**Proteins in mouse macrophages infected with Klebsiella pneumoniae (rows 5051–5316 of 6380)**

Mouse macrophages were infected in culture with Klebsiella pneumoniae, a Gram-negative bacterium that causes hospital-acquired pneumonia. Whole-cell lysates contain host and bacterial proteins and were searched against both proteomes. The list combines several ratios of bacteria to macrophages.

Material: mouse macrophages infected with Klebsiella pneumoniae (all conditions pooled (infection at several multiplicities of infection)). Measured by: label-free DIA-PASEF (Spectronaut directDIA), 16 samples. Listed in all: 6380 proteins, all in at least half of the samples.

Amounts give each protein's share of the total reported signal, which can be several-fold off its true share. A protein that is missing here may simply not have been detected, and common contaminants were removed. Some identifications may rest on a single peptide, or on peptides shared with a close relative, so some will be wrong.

Glucose-induced degradation protein 4 homolog (Gid4): 8.3 ppm; Zinc finger protein 592 (Znf592): 8.3 ppm; Cytoplasmic polyadenylation element-binding protein 4 (Cpeb4): 8.3 ppm; 4'-phosphopantetheine phosphatase (Pank4): 8.3 ppm; TNFAIP3-interacting protein 1 (Tnip1): 8.3 ppm; EMILIN-2 (Emilin2): 8.2 ppm; Transcription initiation factor TFIID subunit 1 (Taf1): 8.2 ppm; Apolipoprotein B receptor (Apobr): 8.2 ppm; Hereditary hemochromatosis protein homolog (Hfe): 8.2 ppm; Uracil-DNA glycosylase (Ung): 8.2 ppm; PAX-interacting protein 1 (Paxip1): 8.2 ppm.
Sphingosine-1-phosphate phosphatase 1 (Sgpp1): 8.2 ppm; Tyrosine-protein phosphatase non-receptor type 9 (Ptpn9): 8.2 ppm; Transmembrane protein 192 (Tmem192): 8.2 ppm; DDB1- and CUL4-associated factor 4 (Dcaf4): 8.2 ppm; Ankyrin-2 (Ank2): 8.2 ppm; Sorting nexin-16 (Snx16): 8.2 ppm; DNA-directed RNA polymerases I, II, and III subunit RPABC2 (Polr2f): 8.2 ppm; Sideroflexin-2 (Sfxn2): 8.2 ppm; 3'-5' exoribonuclease HELZ2 (Helz2): 8.2 ppm; Mitochondrial import inner membrane translocase subunit Tim17-B (Timm17b): 8.2 ppm; Plakophilin-2 (Pkp2): 8.2 ppm.
Trafficking protein particle complex subunit 6B (Trappc6b): 8.2 ppm; Gem-associated protein 6 (Gemin6): 8.2 ppm; Transforming acidic coiled-coil-containing protein 2 (Tacc2): 8.2 ppm; Schlafen family member 2 (Slfn2): 8.2 ppm; CCR4-NOT transcription complex subunit 6-like (Cnot6l): 8.2 ppm; Phosphatidylinositol-3,5-bisphosphate 3-phosphatase MTMR3 (Mtmr3): 8.2 ppm; Dehydrogenase/reductase SDR family member 13 (Dhrs13): 8.1 ppm; Serine/threonine-protein phosphatase 1 regulatory subunit 10 (Ppp1r10): 8.1 ppm; GTP cyclohydrolase 1 (Gch1): 8.1 ppm; Transmembrane and coiled-coil domain-containing protein 6 (Tmco6): 8.1 ppm; Stearoyl-CoA desaturase 2 (Scd2): 8.1 ppm.
Nuclear factor 1 A-type (Nfia): 8.1 ppm; Ankyrin repeat domain-containing protein 27 (Ankrd27): 8.1 ppm; Cyclin-Y (Ccny): 8.1 ppm; DNA replication complex GINS protein PSF3 (Gins3): 8.1 ppm; Son of sevenless homolog 2 (Sos2): 8.1 ppm; Histone-lysine N-methyltransferase 2A (Kmt2a): 8.1 ppm; Phospholipid-transporting ATPase IA (Atp8a1): 8.1 ppm; Protein fem-1 homolog C (Fem1c): 8.1 ppm; Vesicle transport protein SFT2C (Sft2d3): 8 ppm; Ribulose-phosphate 3-epimerase (Rpe): 8 ppm; Galectin-9 (Lgals9): 8 ppm.
rRNA methyltransferase 1, mitochondrial (Mrm1): 8 ppm; Zinc finger, MYND-type containing 8 (Zmynd8): 8 ppm; Trinucleotide repeat-containing gene 6B protein (Tnrc6b): 8 ppm; Transmembrane emp24 domain-containing protein 1 (Tmed1): 8 ppm; Probable E3 ubiquitin-protein ligase DTX2 (Dtx2): 8 ppm; Translation machinery-associated protein 16 (Tma16): 8 ppm; Thiamine pyrophosphokinase 1 (Tpk1): 8 ppm; Conserved oligomeric Golgi complex subunit 4 (Cog4): 8 ppm; Nucleoside diphosphate kinase 6 (Nme6): 8 ppm; Calpastatin (Cast): 8 ppm; All trans-polyprenyl-diphosphate synthase PDSS2 (Pdss2): 8 ppm.
Ral GTPase-activating protein subunit alpha-2 (Ralgapa2): 8 ppm; Rabenosyn-5 (Rbsn): 8 ppm; Histone acetyltransferase KAT8 (Kat8): 8 ppm; Ubiquitin carboxyl-terminal hydrolase 40 (Usp40): 8 ppm; Phosphatidylinositol 4-kinase beta (Pi4kb): 8 ppm; Nonsense-mediated mRNA decay factor SMG7 (Smg7): 7.9 ppm; CDC42 small effector protein 2 (Cdc42se2): 7.9 ppm; Carboxymethylenebutenolidase homolog (Cmbl): 7.9 ppm; Serine incorporator 3 (Serinc3): 7.9 ppm; Alpha-endosulfine (Ensa): 7.9 ppm; Myotubularin-related protein 10 (Mtmr10): 7.9 ppm.
Pre-mRNA-splicing factor SLU7 (Slu7): 7.9 ppm; Transcriptional adapter (Tada2b): 7.9 ppm; CAAX prenyl protease 1 homolog (Zmpste24): 7.9 ppm; Protein unc-93 homolog B1 (Unc93b1): 7.9 ppm; Calcium/calmodulin-dependent protein kinase type 1D (Camk1d): 7.9 ppm; Testin (Tes): 7.9 ppm; BLOC-1-related complex subunit 7 (Borcs7): 7.9 ppm; Non-structural maintenance of chromosomes element 1 homolog (Nsmce1): 7.9 ppm; 3'-5' exoribonuclease 1 (Eri1): 7.9 ppm; Reticulocalbin-2 (Rcn2): 7.9 ppm; Sorting nexin 7 (Snx7): 7.9 ppm.
Protein O-glucosyltransferase 3 (Poglut3): 7.9 ppm; Cytochrome c oxidase assembly factor 4 homolog, mitochondrial (COA4): 7.9 ppm; eIF-2-alpha kinase GCN2 (Eif2ak4): 7.9 ppm; SH3 domain and tetratricopeptide repeats 1 (Sh3tc1): 7.9 ppm; Tubulin alpha-1A chain (Tuba1a): 7.9 ppm; Protein odr-4 homolog (Odr4): 7.9 ppm; CMP-sialic acid transporter (Slc35a1): 7.8 ppm; Histone chaperone ASF1B (Asf1b): 7.8 ppm; Lysine-specific demethylase 3A (Kdm3a): 7.8 ppm; B-cell receptor-associated protein 31 (Bcap31): 7.8 ppm; Signal transducer and activator of transcription 5B (Stat5b): 7.8 ppm.
C-type lectin domain family 7 member A (Clec7a): 7.8 ppm; Ankyrin repeat domain-containing protein 10 (Ankrd10): 7.8 ppm; Inactive C-alpha-formylglycine-generating enzyme 2 (Sumf2): 7.8 ppm; Kynurenine--oxoglutarate transaminase 1 (Kyat1): 7.8 ppm; Zinc finger protein 687 (Znf687): 7.8 ppm; Zinc finger protein 148 (Znf148): 7.8 ppm; Translation initiation factor IF-2, mitochondrial (Mtif2): 7.7 ppm; Ectonucleoside triphosphate diphosphohydrolase 7 (Entpd7): 7.7 ppm; Sodium-dependent multivitamin transporter (Slc5a6): 7.7 ppm; Unconventional prefoldin RPB5 interactor (Uri1): 7.7 ppm; Serine/Arginine-related protein 53 (Rsrc1): 7.7 ppm.
Nostrin (Nostrin): 7.7 ppm; Rab11 family-interacting protein 1 (Rab11fip1): 7.7 ppm; SH2B adapter protein 2 (Sh2b2): 7.7 ppm; Putative RNA polymerase II subunit B1 CTD phosphatase Rpap2 (Rpap2): 7.7 ppm; INO80 complex subunit E (Ino80e): 7.7 ppm; Transmembrane protein 131 (Tmem131): 7.7 ppm; Protein FAM151B (Fam151b): 7.7 ppm; Acyl-CoA:lysophosphatidylglycerol acyltransferase 1 (Lpgat1): 7.7 ppm; 2'-5'-oligoadenylate synthase 3 (Oas3): 7.7 ppm; Protein BANP (Banp): 7.7 ppm; Kinetochore protein Nuf2 (Nuf2): 7.6 ppm.
F-box only protein 6 (Fbxo6): 7.6 ppm; MBT domain-containing protein 1 (Mbtd1): 7.6 ppm; AT-rich interactive domain-containing protein 1B (Arid1b): 7.6 ppm; Programmed cell death protein 2-like (Pdcd2l): 7.6 ppm; AT-rich interactive domain-containing protein 4A (Arid4a): 7.6 ppm; Meiotic nuclear division protein 1 homolog (Mnd1): 7.6 ppm; DNA repair protein RAD51 homolog 1 (Rad51): 7.6 ppm; Tripartite motif-containing protein 44 (Trim44): 7.6 ppm; Cell division cycle protein 20 homolog (Cdc20): 7.6 ppm; Protein YIF1B (Yif1b): 7.6 ppm; tRNA (carboxymethyluridine(34)-5-O)-methyltransferase ALKBH8 (Alkbh8): 7.6 ppm.
SH3 domain-binding protein 2 (Sh3bp2): 7.6 ppm; Dystroglycan 1 (Dag1): 7.6 ppm; Sialidase-1 (Neu1): 7.6 ppm; 40-kDa huntingtin-associated protein (F8a1): 7.6 ppm; ER membrane protein complex subunit 5 (Mmgt1): 7.6 ppm; SH2B adapter protein 3 (Sh2b3): 7.6 ppm; Ras and Rab interactor 2 (Rin2): 7.6 ppm; Receptor-type tyrosine-protein phosphatase eta (Ptprj): 7.5 ppm; TBC1 domain family member 2B (Tbc1d2b): 7.5 ppm; MAD2L1-binding protein (Mad2l1bp): 7.5 ppm; Tyrosine-protein kinase ABL2 (Abl2): 7.5 ppm.
ADP-ribosylation factor-like protein 8A (Arl8a): 7.5 ppm; Beta-1,4-galactosyltransferase 7 (B4galt7): 7.5 ppm; DENN domain-containing protein 2D (Dennd2d): 7.5 ppm; DENN domain-containing protein 2A (Dennd2a): 7.5 ppm; Large ribosomal subunit protein bL19 (rplS) from Klebsiella pneumoniae: 7.5 ppm; L-fucose kinase (Fcsk): 7.5 ppm; Calcium-regulated heat stable protein 1 (Carhsp1): 7.5 ppm; G protein-coupled receptor kinase 6 (Grk6): 7.5 ppm; Glucosamine-6-phosphate deaminase 2 (Gnpda2): 7.5 ppm; Autophagy-related protein 16-1 (Atg16l1): 7.5 ppm; Armadillo repeat-containing protein 7 (Armc7): 7.5 ppm.
Translation initiation factor IF-3, mitochondrial (Mtif3): 7.5 ppm; Interferon-induced transmembrane protein 2 (Ifitm2): 7.4 ppm; Proline and serine-rich protein 1 (Proser1): 7.4 ppm; ETS-related transcription factor Elf-2 (Elf2): 7.4 ppm; PHD finger protein 11 (Phf11): 7.4 ppm; Solute carrier organic anion transporter family member 4A1 (Slco4a1): 7.4 ppm; Dymeclin (Dym): 7.4 ppm; BRISC and BRCA1-A complex member 1 (Babam1): 7.4 ppm; Trafficking protein particle complex subunit 2 (Trappc2): 7.4 ppm; Ena/VASP-like protein (Evl): 7.4 ppm; Protein FAM168A (Fam168a): 7.4 ppm.
Sulfiredoxin-1 (Srxn1): 7.4 ppm; Myelin-associated neurite-outgrowth inhibitor (Fam168b): 7.4 ppm; Ras GTPase-activating protein 4 (Rasa4): 7.4 ppm; Polynucleotide 5'-hydroxyl-kinase NOL9 (Nol9): 7.4 ppm; PAN2-PAN3 deadenylation complex subunit Pan3 (Pan3): 7.4 ppm; Presenilin-2 (Psen2): 7.4 ppm; Male-specific lethal 1 homolog (Msl1): 7.4 ppm; Microprocessor complex subunit DGCR8 (Dgcr8): 7.4 ppm; Biogenesis of lysosome-related organelles complex 1 subunit 5 (Bloc1s5): 7.4 ppm; SOSS complex subunit C (Inip): 7.4 ppm; KICSTOR complex protein ITFG2 (Itfg2): 7.4 ppm.
Centrosomal protein of 131 kDa (Cep131): 7.4 ppm; Platelet factor 4 (Pf4): 7.4 ppm; Major outer membrane lipoprotein Lpp (lpp) from Klebsiella pneumoniae: 7.4 ppm; Transmembrane protein 87A (Tmem87a): 7.4 ppm; Protein N-terminal asparagine amidohydrolase (Ntan1): 7.4 ppm; DnaJ homolog subfamily B member 6 (Dnajb6): 7.3 ppm; Translocating chain-associated membrane protein 1 (Tram1): 7.3 ppm; MRG/MORF4L-binding protein (Mrgbp): 7.3 ppm; Riboflavin kinase (Rfk): 7.3 ppm; Cytospin-A (Specc1l): 7.3 ppm; Phosphatidylinositol 3-kinase regulatory subunit beta (Pik3r2): 7.3 ppm.
Sialate O-acetylesterase (Siae): 7.3 ppm; Tudor domain-containing protein 7 (Tdrd7): 7.3 ppm; Transcription cofactor vestigial-like protein 4 (Vgll4): 7.3 ppm; Coiled-coil domain-containing protein 50 (Ccdc50): 7.3 ppm; PAS domain-containing serine/threonine-protein kinase (Pask): 7.3 ppm; tRNA N6-adenosine threonylcarbamoyltransferase, mitochondrial (Osgepl1): 7.3 ppm; Integrator complex subunit 15 (Ints15): 7.3 ppm; Glycerophosphocholine phosphodiesterase GPCPD1 (Gpcpd1): 7.3 ppm; GTP-binding protein 10 (Gtpbp10): 7.3 ppm; Alpha-1,3-mannosyl-glycoprotein 2-beta-N-acetylglucosaminyltransferase (Mgat1): 7.3 ppm; Torsin-1B (Tor1b): 7.3 ppm.
Coronin-2A (Coro2a): 7.3 ppm; p21-activated protein kinase-interacting protein 1 (Pak1ip1): 7.3 ppm; E3 SUMO-protein ligase PIAS2 (Pias2): 7.3 ppm; COMM domain-containing protein 1 (Commd1): 7.3 ppm; Protein NPAT (Npat): 7.3 ppm; PHD finger protein 14 (Phf14): 7.3 ppm; Mismatch repair endonuclease PMS2 (Pms2): 7.2 ppm; ATP-dependent RNA helicase DDX55 (Ddx55): 7.2 ppm; Lysine-specific demethylase 6A (Kdm6a/Uty): 7.2 ppm; Gamma-glutamylaminecyclotransferase (Ggact): 7.2 ppm; Neurobeachin-like protein 2 (Nbeal2): 7.2 ppm.
G patch domain-containing protein 4 (Gpatch4): 7.2 ppm; Histone-lysine N-methyltransferase SETDB1 (Setdb1): 7.2 ppm; FAST kinase domain-containing protein 1, mitochondrial (Fastkd1): 7.2 ppm; Protein-arginine deiminase type-3 (Padi3): 7.2 ppm; Signal peptide peptidase-like 2B (Sppl2b): 7.2 ppm; Ras association domain-containing protein 4 (Rassf4): 7.2 ppm; Activated CDC42 kinase 1 (Tnk2): 7.2 ppm; Phosphatidylinositol 4,5-bisphosphate 3-kinase catalytic subunit gamma isoform (Pik3cg): 7.2 ppm; 5-formyltetrahydrofolate cyclo-ligase (Mthfs): 7.2 ppm; Membrane-associated phosphatidylinositol transfer protein 1 (Pitpnm1): 7.2 ppm; Ubiquitin-conjugating enzyme E2 W (Ube2w): 7.2 ppm.
FYVE, RhoGEF and PH domain-containing protein 6 (Fgd6): 7.2 ppm; Dip2c protein (Dip2c): 7.2 ppm; Ubiquitin thioesterase otulin (Otulin): 7.2 ppm; Lysine-specific demethylase 2B (Kdm2b): 7.2 ppm; E3 ubiquitin-protein ligase DTX3L (Dtx3l): 7.1 ppm; 15-hydroxyprostaglandin dehydrogenase [NAD(+)] (Hpgd): 7.1 ppm; Cytoskeleton-associated protein 2-like (Ckap2l): 7.1 ppm; C5a anaphylatoxin chemotactic receptor 1 (C5ar1): 7.1 ppm; Immunity-related GTPase family M protein 1 (Irgm1): 7.1 ppm; Microtubule-associated serine/threonine-protein kinase 3 (Mast3): 7.1 ppm; FUN14 domain-containing protein 2 (Fundc2): 7.1 ppm.
2-oxoglutarate and iron-dependent oxygenase domain-containing protein 3 (Ogfod3): 7.1 ppm; Leukocyte elastase inhibitor (Serpinb9): 7.1 ppm; Nuclear transcription factor, X-box binding-like 1 (Nfxl1): 7.1 ppm; Leukocyte surface antigen CD47 (Cd47): 7.1 ppm; Ankyrin repeat and SOCS box protein 3 (Asb3): 7.1 ppm; Peroxisomal leader peptide-processing protease (Tysnd1): 7.1 ppm; Rho guanine nucleotide exchange factor 11 (Arhgef11): 7.1 ppm; YEATS domain-containing protein 4 (Yeats4): 7.1 ppm; G2 and S phase-expressed protein 1 (Gtse1): 7.1 ppm; F-box/LRR-repeat protein 20 (Fbxl20): 7.1 ppm; ATPase family AAA domain-containing protein 5 (Atad5): 7.1 ppm.
Protein PML (Pml): 7.1 ppm; E3 ubiquitin-protein ligase RNF25 (Rnf25): 7.1 ppm; Ral GTPase-activating protein subunit alpha-1 (Ralgapa1): 7.1 ppm; Zinc finger protein 532 (Znf532): 7 ppm; ATPase inhibitor, mitochondrial (Atp5if1): 7 ppm; Dual specificity tyrosine-phosphorylation-regulated kinase 1A (Dyrk1a): 7 ppm; A kinase anchor protein 11 (Akap11): 7 ppm; COX assembly mitochondrial protein 2 homolog (Cmc2): 7 ppm; Enkurin domain-containing protein 1 (Enkd1): 7 ppm; Proteasome activator complex subunit 4 (Psme4): 7 ppm; Leucine-rich repeat-containing protein 9 (Lrrc9): 7 ppm.
Vesicle-trafficking protein SEC22a (Sec22a): 7 ppm; Fibulin-1 (Fbln1): 7 ppm; FAST kinase domain-containing protein 5, mitochondrial (Fastkd5): 7 ppm; Trafficking protein particle complex subunit 9 (Trappc9): 7 ppm; Iron-sulfur cluster transfer protein NUBPL (Nubpl): 6.9 ppm; Afadin (Afdn): 6.9 ppm; Formin-like protein 3 (Fmnl3): 6.9 ppm; Transducin-like enhancer protein 1 (Tle1/Tle4): 6.9 ppm; Flotillin-2 (Flot2): 6.9 ppm; BUD13 homolog (Bud13): 6.9 ppm; NTF2-related export protein 1 (Nxt1): 6.9 ppm.
Pentatricopeptide repeat-containing protein 1, mitochondrial (Ptcd1): 6.9 ppm; E3 ubiquitin-protein ligase ARIH2 (Arih2): 6.9 ppm; Lysine-specific histone demethylase 1B (Kdm1b): 6.9 ppm; Death-associated protein kinase 1 (Dapk1): 6.9 ppm; BRI3-binding protein (Bri3bp): 6.9 ppm; Protein FAM234A (Fam234a): 6.9 ppm; WD repeat-containing protein 37 (Wdr37): 6.9 ppm; F-box/LRR-repeat protein 19 (Fbxl19): 6.9 ppm; Required for meiotic nuclear division protein 1 homolog (Rmnd1): 6.9 ppm; Transcription regulator protein BACH1 (Bach1): 6.8 ppm; Transmembrane protein 87B (Tmem87b): 6.8 ppm.
Mitochondrial fission process protein 1 (Mtfp1): 6.8 ppm; Thioredoxin domain-containing protein 15 (Txndc15): 6.8 ppm.